## Protein content of the uninjured mouse corpus callosum (rows 1–445 of 4451)

The corpus callosum is the largest white-matter tract in the brain, made mostly of myelinated axons along with oligodendrocytes, astrocytes and microglia. Here corpus callosum tissue was dissected from adult mice that received no injection. It serves as the baseline for a model in which lysolecithin is injected to cause focal demyelination. Proteins were measured by label-free mass spectrometry.

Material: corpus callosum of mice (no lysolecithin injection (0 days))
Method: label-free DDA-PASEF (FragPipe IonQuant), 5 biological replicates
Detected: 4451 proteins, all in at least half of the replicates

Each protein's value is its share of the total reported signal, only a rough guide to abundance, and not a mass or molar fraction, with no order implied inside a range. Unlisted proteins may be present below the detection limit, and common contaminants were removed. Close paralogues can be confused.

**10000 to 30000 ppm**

| Gene | Protein |
| --- | --- |
| Actb | Actin, cytoplasmic 1 |
| Ckb | Creatine kinase B-type |
| Cnp | 2',3'-cyclic-nucleotide 3'-phosphodiesterase |
| Mbp | Myelin basic protein |
| Plp1 | Myelin proteolipid protein |
| Tuba1a | Tubulin alpha-1A chain |
| Tubb2a | Tubulin beta-2A chain |

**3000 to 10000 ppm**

| Gene | Protein |
| --- | --- |
| Actg1 | Actin, cytoplasmic 2 |
| Aldoa | Fructose-bisphosphate aldolase A |
| Atl1 | Atlastin-1 |
| Atp1a3 | Sodium/potassium-transporting ATPase subunit alpha-3 |
| Atp1b1 | Sodium/potassium-transporting ATPase subunit beta-1 |
| Atp5f1b | ATP synthase F(1) complex catalytic subunit beta, mitochondrial |
| Calm1 | Calmodulin-1 |
| Cd81 | CD81 antigen |
| Cfl1 | Cofilin-1 |
| Dpysl2 | Dihydropyrimidinase-related protein 2 |
| Eno1 | Alpha-enolase |
| Eno2 | Gamma-enolase |
| Gapdh | Glyceraldehyde-3-phosphate dehydrogenase |
| Hspa8 | Heat shock cognate 71 kDa protein |
| Ldhb | L-lactate dehydrogenase B chain |
| Mdh1 | Malate dehydrogenase, cytoplasmic |
| Nrgn | Neurogranin |
| Pgk1 | Phosphoglycerate kinase 1 |
| Pkm | Pyruvate kinase PKM |
| Ppia | Peptidyl-prolyl cis-trans isomerase A |
| Snap25 | Synaptosomal-associated protein 25 |
| Stxbp1 | Syntaxin-binding protein 1 |
| Tuba4a | Tubulin alpha-4A chain |
| Tubb3 | Tubulin beta-3 chain |
| Tubb4a | Tubulin beta-4A chain |
| Tubb4b | Tubulin beta-4B chain |
| Uchl1 | Ubiquitin carboxyl-terminal hydrolase isozyme L1 |
| Ywhaz | 14-3-3 protein zeta/delta |

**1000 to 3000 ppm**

| Symbol | Protein |
| --- | --- |
| Acat1 | Acetyl-CoA acetyltransferase, mitochondrial |
| Aco2 | Aconitate hydratase, mitochondrial |
| Aldoc | Fructose-bisphosphate aldolase C |
| Ap1s1 | AP-1 complex subunit sigma-1A |
| Ap2b1 | AP-2 complex subunit beta |
| Arf3 | ADP-ribosylation factor 3 |
| Arhgdia | Rho GDP-dissociation inhibitor 1 |
| Atp1a1 | Sodium/potassium-transporting ATPase subunit alpha-1 |
| Atp1a2 | Sodium/potassium-transporting ATPase subunit alpha-2 |
| Atp1b2 | Sodium/potassium-transporting ATPase subunit beta-2 |
| Atp2b1 | Plasma membrane calcium-transporting ATPase 1 |
| Atp2b2 | Plasma membrane calcium-transporting ATPase 2 |
| Atp5f1a | ATP synthase F(1) complex subunit alpha, mitochondrial |
| Atp5f1c | ATP synthase F(1) complex subunit gamma, mitochondrial |
| Atp5f1d | ATP synthase F(1) complex subunit delta, mitochondrial |
| Atp5mg | ATP synthase F(0) complex subunit g, mitochondrial |
| Atp5po | ATP synthase peripheral stalk subunit OSCP, mitochondrial |
| Atp6v1a | V-type proton ATPase catalytic subunit A |
| Atp6v1b2 | V-type proton ATPase subunit B, brain isoform |
| Atp6v1g2 | V-type proton ATPase subunit G 2 |
| Basp1 | Brain acid soluble protein 1 |
| Bcas1 | Breast carcinoma-amplified sequence 1 homolog |
| Ca2 | Carbonic anhydrase 2 |
| Camk2a | Calcium/calmodulin-dependent protein kinase type II subunit alpha |
| Cend1 | Cell cycle exit and neuronal differentiation protein 1 |
| Ckmt1 | Creatine kinase U-type, mitochondrial |
| Cldn11 | Claudin-11 |
| Cltc | Clathrin heavy chain 1 |
| Cox4i1 | Cytochrome c oxidase subunit 4 isoform 1, mitochondrial |
| Cox5a | Cytochrome c oxidase subunit 5A, mitochondrial |
| Cox6a1 | Cytochrome c oxidase subunit 6A1, mitochondrial |
| Cox6b1 | Cytochrome c oxidase subunit 6B1 |
| Cox6c | Cytochrome c oxidase subunit 6C |
| Crmp1 | Dihydropyrimidinase-related protein 1 |
| Cryab | Alpha-crystallin B chain |
| Cs | Citrate synthase, mitochondrial |
| Csrp1 | Cysteine and glycine-rich protein 1 |
| Ctnnb1 | Catenin beta-1 |
| Cycs | Cytochrome c, somatic |
| Dbi | Acyl-CoA-binding protein |
| Dnm1 | Dynamin-1 |
| Dpysl3 | Dihydropyrimidinase-related protein 3 |
| Dynll1 | Dynein light chain 1, cytoplasmic |
| Dynll2 | Dynein light chain 2, cytoplasmic |
| Eef1a1 | Elongation factor 1-alpha 1 |
| Epb41l2 | Band 4.1-like protein 2 |
| Gap43 | Neuromodulin |
| Gdi1 | Rab GDP dissociation inhibitor alpha |
| Gdi2 | Rab GDP dissociation inhibitor beta |
| Gltp | Glycolipid transfer protein |
| Glud1 | Glutamate dehydrogenase 1, mitochondrial |
| Glul | Glutamine synthetase |
| Gnao1 | Guanine nucleotide-binding protein G(o) subunit alpha |
| Gnb1 | Guanine nucleotide-binding protein G(I)/G(S)/G(T) subunit beta-1 |
| Got1 | Aspartate aminotransferase, cytoplasmic |
| Got2 | Aspartate aminotransferase, mitochondrial |
| Gpd1l | Glycerol-3-phosphate dehydrogenase 1-like protein |
| Gpi | Glucose-6-phosphate isomerase |
| Gpm6a | Neuronal membrane glycoprotein M6-a |
| Gstm1 | Glutathione S-transferase Mu 1 |
| Gstp1 | Glutathione S-transferase P 1 |
| Hbb-b1 | Hemoglobin subunit beta-1 |
| Hpca | Neuron-specific calcium-binding protein hippocalcin |
| Hsp90aa1 | Heat shock protein HSP 90-alpha |
| Hsp90ab1 | Heat shock protein HSP 90-beta |
| Hspd1 | 60 kDa heat shock protein, mitochondrial |
| Idh3a | Isocitrate dehydrogenase [NAD] subunit alpha, mitochondrial |
| Igsf8 | Immunoglobulin superfamily member 8 |
| Ina | Alpha-internexin |
| Ldha | L-lactate dehydrogenase A chain |
| Mag | Myelin-associated glycoprotein |
| Map1a | Microtubule-associated protein 1A |
| Map6 | Microtubule-associated protein 6 |
| Mapt | Microtubule-associated protein tau |
| Marcks | Myristoylated alanine-rich C-kinase substrate |
| Mdh2 | Malate dehydrogenase, mitochondrial |
| Mif | Macrophage migration inhibitory factor |
| Mog | Myelin-oligodendrocyte glycoprotein |
| Mt3 | Metallothionein-3 |
| Mtco2 | Cytochrome c oxidase subunit 2 |
| Myo18a | Unconventional myosin-XVIIIa |
| Ncam1 | Neural cell adhesion molecule 1 |
| Ndufa4 | Cytochrome c oxidase subunit NDUFA4 |
| Nme2 | Nucleoside diphosphate kinase B |
| Nsf | Vesicle-fusing ATPase |
| Opalin | Opalin |
| Oxct1 | Succinyl-CoA:3-ketoacid coenzyme A transferase 1, mitochondrial |
| Pacsin1 | Protein kinase C and casein kinase substrate in neurons protein 1 |
| Pebp1 | Phosphatidylethanolamine-binding protein 1 |
| Pfkm | ATP-dependent 6-phosphofructokinase, muscle type |
| Pfkp | ATP-dependent 6-phosphofructokinase, platelet type |
| Pfn2 | Profilin-2 |
| Pgam1 | Phosphoglycerate mutase 1 |
| Ppp3ca | Protein phosphatase 3 catalytic subunit alpha |
| Prdx2 | Peroxiredoxin-2 |
| Prdx5 | Peroxiredoxin-5, mitochondrial |
| Prdx6 | Peroxiredoxin-6 |
| Qdpr | Dihydropteridine reductase |
| Rab1a | Ras-related protein Rab-1A |
| Rab3a | Ras-related protein Rab-3A |
| Rac1 | Ras-related C3 botulinum toxin substrate 1 |
| Rhog | Rho-related GTP-binding protein RhoG |
| Rtn1 | Reticulon-1 |
| Rtn3 | Reticulon-3 |
| Septin7 | Septin-7 |
| Sh3gl2 | Endophilin-A1 |
| Sirt2 | NAD-dependent protein deacetylase sirtuin-2 |
| Slc1a2 | Excitatory amino acid transporter 2 |
| Slc1a3 | Excitatory amino acid transporter 1 |
| Slc25a3 | Solute carrier family 25 member 3 |
| Slc25a4 | ADP/ATP translocase 1 |
| Slc25a5 | ADP/ATP translocase 2 |
| Snca | Alpha-synuclein |
| Sncb | Beta-synuclein |
| Sod1 | Superoxide dismutase [Cu-Zn] |
| Stmn1 | Stathmin |
| Stx1a | Syntaxin-1A |
| Stx1b | Syntaxin-1B |
| Suclg1 | Succinate--CoA ligase [ADP/GDP-forming] subunit alpha, mitochondrial |
| Syn1 | Synapsin-1 |
| Syn2 | Synapsin-2 |
| Syp | Synaptophysin |
| Syt1 | Synaptotagmin-1 |
| Tagln3 | Transgelin-3 |
| Thy1 | Thy-1 membrane glycoprotein |
| Tkt | Transketolase |
| Tnr | Tenascin-R |
| Tpi1 | Triosephosphate isomerase |
| Tppp | Tubulin polymerization-promoting protein |
| Tspan2 | Tetraspanin-2 |
| Tuba1b | Tubulin alpha-1B chain |
| Tubb5 | Tubulin beta-5 chain |
| Uba1 | Ubiquitin-like modifier-activating enzyme 1 |
| Uba52 | Ubiquitin-ribosomal protein eL40 fusion protein |
| Uqcrc1 | Cytochrome b-c1 complex subunit 1, mitochondrial |
| Uqcrc2 | Cytochrome b-c1 complex subunit 2, mitochondrial |
| Vcan | Versican core protein |
| Vdac1 | Non-selective voltage-gated ion channel VDAC1 |
| Vdac2 | Non-selective voltage-gated ion channel VDAC2 |
| Vsnl1 | Visinin-like protein 1 |
| Wnk1 | Serine/threonine-protein kinase WNK1 |
| Ywhab | 14-3-3 protein beta/alpha |
| Ywhae | 14-3-3 protein epsilon |
| Ywhag | 14-3-3 protein gamma |
| Ywhah | 14-3-3 protein eta |
| Ywhaq | 14-3-3 protein theta |

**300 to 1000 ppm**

| Symbol | Protein |
| --- | --- |
| Abat | 4-aminobutyrate aminotransferase, mitochondrial |
| Acot7 | Cytosolic acyl coenzyme A thioester hydrolase |
| Actr1a | Alpha-centractin |
| Actr3 | Actin-related protein 3 |
| Add1 | Alpha-adducin |
| Adh5 | Alcohol dehydrogenase class-3 |
| Adss1 | Adenylosuccinate synthetase isozyme 1 |
| Ahcyl1 | S-adenosylhomocysteine hydrolase-like protein 1 |
| Ak1 | Adenylate kinase isoenzyme 1 |
| Alad | Delta-aminolevulinic acid dehydratase |
| Aldh6a1 | Methylmalonate-semialdehyde/malonate-semialdehyde dehydrogenase [acylating], mitochondrial |
| Amph | Amphiphysin |
| Ank2 | Ankyrin-2 |
| Anxa6 | Annexin A6 |
| Ap2a1 | AP-2 complex subunit alpha-1 |
| Ap2a2 | AP-2 complex subunit alpha-2 |
| Ap2m1 | AP-2 complex subunit mu |
| Ap2s1 | AP-2 complex subunit sigma |
| Aqp4 | Aquaporin-4 |
| Arpc5l | Actin-related protein 2/3 complex subunit 5-like protein |
| Atp1b3 | Sodium/potassium-transporting ATPase subunit beta-3 |
| Atp2a2 | Sarcoplasmic/endoplasmic reticulum calcium ATPase 2 |
| Atp5me | ATP synthase F(0) complex subunit e, mitochondrial |
| Atp5mf | ATP synthase F(0) complex subunit f, mitochondrial |
| Atp5mk | ATP synthase F(0) complex subunit k, mitochondrial |
| Atp5pb | ATP synthase peripheral stalk subunit b, mitochondrial |
| Atp5pd | ATP synthase peripheral stalk subunit d, mitochondrial |
| Atp5pf | ATP synthase peripheral stalk subunit F6, mitochondrial |
| Atp6v0a1 | V-type proton ATPase 116 kDa subunit a 1 |
| Atp6v0d1 | V-type proton ATPase subunit d 1 |
| Atp6v1c1 | V-type proton ATPase subunit C 1 |
| Atp6v1d | V-type proton ATPase subunit D |
| Atp6v1e1 | V-type proton ATPase subunit E 1 |
| Atp6v1h | V-type proton ATPase subunit H |
| Baiap2 | BAR/IMD domain-containing adapter protein 2 |
| Bcan | Brevican core protein |
| Bin1 | Myc box-dependent-interacting protein 1 |
| Brsk1 | Serine/threonine-protein kinase BRSK1 |
| Cadm2 | Cell adhesion molecule 2 |
| Cadm3 | Cell adhesion molecule 3 |
| Cadm4 | Cell adhesion molecule 4 |
| Calr | Calreticulin |
| Camkv | CaM kinase-like vesicle-associated protein |
| Cand1 | Cullin-associated NEDD8-dissociated protein 1 |
| Canx | Calnexin |
| Cap1 | Adenylyl cyclase-associated protein 1 |
| Capza2 | F-actin-capping protein subunit alpha-2 |
| Cct5 | T-complex protein 1 subunit epsilon |
| Cd47 | Leukocyte surface antigen CD47 |
| Cd82 | CD82 antigen |
| Cd9 | CD9 antigen |
| Cdc42 | Cell division control protein 42 homolog |
| Cds2 | Phosphatidate cytidylyltransferase 2 |
| Cisd1 | CDGSH iron-sulfur domain-containing protein 1 |
| Clic4 | Chloride intracellular channel protein 4 |
| Cnrip1 | CB1 cannabinoid receptor-interacting protein 1 |
| Cntn1 | Contactin-1 |
| Cops2 | COP9 signalosome complex subunit 2 |
| Coq9 | Ubiquinone biosynthesis protein COQ9, mitochondrial |
| Coro1a | Coronin-1A |
| Cox5b | Cytochrome c oxidase subunit 5B, mitochondrial |
| Cplx1 | Complexin-1 |
| Cplx2 | Complexin-2 |
| Cpne6 | Copine-6 |
| Crip2 | Cysteine-rich protein 2 |
| Crym | Ketimine reductase mu-crystallin |
| Ctsd | Cathepsin D |
| Cyc1 | Cytochrome c1, heme protein, mitochondrial |
| Cyrib | CYFIP-related Rac1 interactor B |
| Dctn2 | Dynactin subunit 2 |
| Ddah1 | N(G),N(G)-dimethylarginine dimethylaminohydrolase 1 |
| Dlat | Dihydrolipoyllysine-residue acetyltransferase component of pyruvate dehydrogenase complex, mitochondrial |
| Dld | Dihydrolipoyl dehydrogenase, mitochondrial |
| Dlst | Dihydrolipoyllysine-residue succinyltransferase component of 2-oxoglutarate dehydrogenase complex, mitochondrial |
| Dnajc5 | DnaJ homolog subfamily C member 5 |
| Dnm1l | Dynamin-1-like protein |
| Dock8 | Dedicator of cytokinesis protein 8 |
| Dpysl4 | Dihydropyrimidinase-related protein 4 |
| Dpysl5 | Dihydropyrimidinase-related protein 5 |
| Dstn | Destrin |
| Dusp3 | Dual specificity protein phosphatase 3 |
| Dync1h1 | Cytoplasmic dynein 1 heavy chain 1 |
| Eef1a2 | Elongation factor 1-alpha 2 |
| Eef2 | Elongation factor 2 |
| Efhd2 | EF-hand domain-containing protein D2 |
| Eif5a | Eukaryotic translation initiation factor 5A-1 |
| Ensa | Alpha-endosulfine |
| Epb41l3 | Band 4.1-like protein 3 |
| Epn1 | Epsin-1 |
| Ermn | Ermin |
| Fabp5 | Fatty acid-binding protein 5 |
| Fasn | Fatty acid synthase |
| Fh | Fumarate hydratase, mitochondrial |
| Fkbp1a | Peptidyl-prolyl cis-trans isomerase FKBP1A |
| Fnbp1 | Formin-binding protein 1 |
| Fscn1 | Fascin |
| Fxyd6 | FXYD domain-containing ion transport regulator 6 |
| Gatd3 | Glutamine amidotransferase-like class 1 domain-containing protein 3, mitochondrial |
| Gda | Guanine deaminase |
| Gls | Glutaminase kidney isoform, mitochondrial |
| Gnai1 | Guanine nucleotide-binding protein G(i) subunit alpha-1 |
| Gnb2 | Guanine nucleotide-binding protein G(I)/G(S)/G(T) subunit beta-2 |
| Gpd1 | Glycerol-3-phosphate dehydrogenase [NAD(+)], cytoplasmic |
| Gpd2 | Glycerol-3-phosphate dehydrogenase, mitochondrial |
| Gpm6b | Neuronal membrane glycoprotein M6-b |
| Gstm5 | Glutathione S-transferase Mu 5 |
| Hba | Hemoglobin subunit alpha |
| Hepacam | Hepatic and glial cell adhesion molecule |
| Hint1 | Adenosine 5'-monophosphoramidase HINT1 |
| Hk1 | Hexokinase-1 |
| Hmgb1 | High mobility group protein B1 |
| Hnrnpa2b1 | Heterogeneous nuclear ribonucleoproteins A2/B1 |
| Hnrnph2 | Heterogeneous nuclear ribonucleoprotein H2 |
| Hnrnpk | Heterogeneous nuclear ribonucleoprotein K |
| Hpcal4 | Hippocalcin-like protein 4 |
| Hspa12a | Heat shock 70 kDa protein 12A |
| Hspa4 | Heat shock 70 kDa protein 4 |
| Hspa4l | Heat shock 70 kDa protein 4L |
| Hspa5 | Endoplasmic reticulum chaperone BiP |
| Hspe1 | 10 kDa heat shock protein, mitochondrial |
| Iars1 | Isoleucine--tRNA ligase, cytoplasmic |
| Idh3g | Isocitrate dehydrogenase [NAD] subunit gamma 1, mitochondrial |
| Immt | MICOS complex subunit Mic60 |
| Kcnab2 | Voltage-gated potassium channel subunit beta-2 |
| Lars1 | Leucine--tRNA ligase, cytoplasmic |
| Madd | MAP kinase-activating death domain protein |
| Manf | Mesencephalic astrocyte-derived neurotrophic factor |
| Map1b | Microtubule-associated protein 1B |
| Map1lc3a | Microtubule-associated protein 1 light chain 3 alpha |
| Map2 | Microtubule-associated protein 2 |
| Map2k1 | Dual specificity mitogen-activated protein kinase kinase 1 |
| Mapk1 | Mitogen-activated protein kinase 1 |
| Mapre3 | Microtubule-associated protein RP/EB family member 3 |
| Mgst3 | Glutathione S-transferase 3, mitochondrial |
| Mt1 | Metallothionein-1 |
| Mtpn | Myotrophin |
| Napb | Beta-soluble NSF attachment protein |
| Napg | Gamma-soluble NSF attachment protein |
| Ncald | Neurocalcin-delta |
| Ncan | Neurocan core protein |
| Ncdn | Neurochondrin |
| Ndrg1 | Protein NDRG1 |
| Ndrg2 | Protein NDRG2 |
| Ndufa12 | NADH dehydrogenase [ubiquinone] 1 alpha subcomplex subunit 12 |
| Ndufa5 | NADH dehydrogenase [ubiquinone] 1 alpha subcomplex subunit 5 |
| Ndufa6 | NADH dehydrogenase [ubiquinone] 1 alpha subcomplex subunit 6 |
| Ndufa8 | NADH dehydrogenase [ubiquinone] 1 alpha subcomplex subunit 8 |
| Ndufb10 | NADH dehydrogenase [ubiquinone] 1 beta subcomplex subunit 10 |
| Ndufb4 | NADH dehydrogenase [ubiquinone] 1 beta subcomplex subunit 4 |
| Ndufb9 | NADH dehydrogenase [ubiquinone] 1 beta subcomplex subunit 9 |
| Ndufs1 | NADH-ubiquinone oxidoreductase 75 kDa subunit, mitochondrial |
| Ndufs2 | NADH dehydrogenase [ubiquinone] iron-sulfur protein 2, mitochondrial |
| Ndufs8 | NADH dehydrogenase [ubiquinone] iron-sulfur protein 8, mitochondrial |
| Ndufv1 | NADH dehydrogenase [ubiquinone] flavoprotein 1, mitochondrial |
| Ndufv2 | NADH dehydrogenase [ubiquinone] flavoprotein 2, mitochondrial |
| Nefl | Neurofilament light polypeptide |
| Nefm | Neurofilament medium polypeptide |
| Nf1 | Neurofibromin |
| Nfasc | Neurofascin |
| Nipsnap1 | Protein NipSnap homolog 1 |
| Nisch | Nischarin |
| Nme1 | Nucleoside diphosphate kinase A |
| Npepps | Puromycin-sensitive aminopeptidase |
| Nptn | Neuroplastin |
| Nrp1 | Neuropilin-1 |
| Otub1 | Ubiquitin thioesterase OTUB1 |
| Oxr1 | Oxidation resistance protein 1 |
| Pafah1b1 | Platelet-activating factor acetylhydrolase IB subunit beta |
| Pafah1b2 | Platelet-activating factor acetylhydrolase IB subunit alpha2 |
| Pak1 | Serine/threonine-protein kinase PAK 1 |
| Palm | Paralemmin-1 |
| Park7 | Parkinson disease protein 7 homolog |
| Pcbp1 | Poly(rC)-binding protein 1 |
| Pcmt1 | Protein-L-isoaspartate(D-aspartate) O-methyltransferase |
| Pcp4 | Calmodulin regulator protein PCP4 |
| Pdha1 | Pyruvate dehydrogenase E1 component subunit alpha, somatic form, mitochondrial |
| Pdhb | Pyruvate dehydrogenase E1 component subunit beta, mitochondrial |
| Pdxk | Pyridoxal kinase |
| Pea15 | Astrocytic phosphoprotein PEA-15 |
| Pfkl | ATP-dependent 6-phosphofructokinase, liver type |
| Pfn1 | Profilin-1 |
| Pgrmc1 | Membrane-associated progesterone receptor component 1 |
| Phb2 | Prohibitin-2 |
| Phf24 | PHD finger protein 24 |
| Phgdh | D-3-phosphoglycerate dehydrogenase |
| Pitpna | Phosphatidylinositol transfer protein alpha isoform |
| Pllp | Plasmolipin |
| Ppa1 | Inorganic pyrophosphatase |
| Ppp1ca | Serine/threonine-protein phosphatase PP1-alpha catalytic subunit |
| Ppp2cb | Serine/threonine-protein phosphatase 2A catalytic subunit beta isoform |
| Ppp2r1a | Serine/threonine-protein phosphatase 2A 65 kDa regulatory subunit A alpha isoform |
| Ppp3r1 | Calcineurin subunit B type 1 |
| Prdx1 | Peroxiredoxin-1 |
| Prepl | Prolyl endopeptidase-like |
| Prkacb | cAMP-dependent protein kinase catalytic subunit beta |
| Prkcb | Protein kinase C beta type |
| Prkcg | Protein kinase C gamma type |
| Prrt2 | Proline-rich transmembrane protein 2 |
| Psat1 | Phosphoserine aminotransferase |
| Ptma | Prothymosin alpha |
| Ptprz1 | Receptor-type tyrosine-protein phosphatase zeta |
| Pygb | Glycogen phosphorylase, brain form |
| Rab10 | Ras-related protein Rab-10 |
| Rab11b | Ras-related protein Rab-11B |
| Rab14 | Ras-related protein Rab-14 |
| Rab2a | Ras-related protein Rab-2A |
| Rab5a | Ras-related protein Rab-5A |
| Rab6a | Ras-related protein Rab-6A |
| Rab7a | Ras-related protein Rab-7a |
| Rad23b | UV excision repair protein RAD23 homolog B |
| Rap1a | Ras-related protein Rap-1A |
| Reep5 | Receptor expression-enhancing protein 5 |
| Rhoa | Transforming protein RhoA |
| Rhob | Rho-related GTP-binding protein RhoB |
| Rimbp2 | RIMS-binding protein 2 |
| Rtn4 | Reticulon-4 |
| Scamp5 | Secretory carrier-associated membrane protein 5 |
| Sdha | Succinate dehydrogenase [ubiquinone] flavoprotein subunit, mitochondrial |
| Septin11 | Septin-11 |
| Septin5 | Septin-5 |
| Septin6 | Septin-6 |
| Septin8 | Septin-8 |
| Sfxn3 | Sideroflexin-3 |
| Sirpa | Tyrosine-protein phosphatase non-receptor type substrate 1 |
| Slc17a7 | Vesicular glutamate transporter 1 |
| Slc25a11 | Mitochondrial 2-oxoglutarate/malate carrier protein |
| Slc25a12 | Electrogenic aspartate/glutamate antiporter SLC25A12, mitochondrial |
| Slc25a22 | Mitochondrial glutamate carrier 1 |
| Slc44a1 | Choline transporter-like protein 1 |
| Snap91 | Clathrin coat assembly protein AP180 |
| Sod2 | Superoxide dismutase [Mn], mitochondrial |
| Sparcl1 | SPARC-like protein 1 |
| Sptan1 | Spectrin alpha chain, non-erythrocytic 1 |
| Sptbn1 | Spectrin beta chain, non-erythrocytic 1 |
| Stip1 | Stress-induced-phosphoprotein 1 |
| Sucla2 | Succinate--CoA ligase [ADP-forming] subunit beta, mitochondrial |
| Sv2a | Synaptic vesicle glycoprotein 2A |
| Syngr1 | Synaptogyrin-1 |
| Syngr3 | Synaptogyrin-3 |
| Synj1 | Synaptojanin-1 |
| Taldo1 | Transaldolase |
| Tceal3 | Transcription elongation factor A protein-like 3 |
| Tcp1 | T-complex protein 1 subunit alpha |
| Tmsb10 | Thymosin beta-10 |
| Tmsb4x | Thymosin beta-4 |
| Tpm1 | Tropomyosin alpha-1 chain |
| Tpm3 | Tropomyosin alpha-3 chain |
| Tppp3 | Tubulin polymerization-promoting protein family member 3 |
| Tspan7 | Tetraspanin-7 |
| Txn | Thioredoxin |
| Ube2n | Ubiquitin-conjugating enzyme E2 N |
| Ube2v2 | Ubiquitin-conjugating enzyme E2 variant 2 |
| Uqcr10 | Cytochrome b-c1 complex subunit 9 |
| Uqcrb | Cytochrome b-c1 complex subunit 7 |
| Uqcrfs1 | Cytochrome b-c1 complex subunit Rieske, mitochondrial |
| Uqcrh | Cytochrome b-c1 complex subunit 6, mitochondrial |
| Usp14 | Ubiquitin carboxyl-terminal hydrolase 14 |
| Usp5 | Ubiquitin carboxyl-terminal hydrolase 5 |
| Vamp2 | Vesicle-associated membrane protein 2 |
| Vapa | Vesicle-associated membrane protein-associated protein A |
| Vcp | Transitional endoplasmic reticulum ATPase |
| Vdac3 | Non-selective voltage-gated ion channel VDAC3 |
| Wdr1 | WD repeat-containing protein 1 |
| Xiap | E3 ubiquitin-protein ligase XIAP |

The most abundant proteins include the major myelin components myelin basic protein, proteolipid protein and CNP, which fits a tissue dominated by myelin sheaths. Cytoskeletal proteins (tubulins, actin) and glycolytic enzymes make up much of the rest. Neuronal and synaptic proteins such as SNAP25, neurogranin and Stxbp1 are also present, since a dissection of this small tract includes some neighbouring grey matter.